Title: Peroxisomal membrane protein PEX14-like KPWE domain-containing protein (NCU01766) in Neurospora crassa

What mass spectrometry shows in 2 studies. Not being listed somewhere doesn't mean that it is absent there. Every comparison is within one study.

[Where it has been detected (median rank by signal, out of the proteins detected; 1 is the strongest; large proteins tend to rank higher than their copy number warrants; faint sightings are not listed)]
cultured cells; rank 2300 of 3600 (1 study)
mycelium; rank 2400 of 3600 (1 study)
conidia; rank 2500 of 3600 (1 study)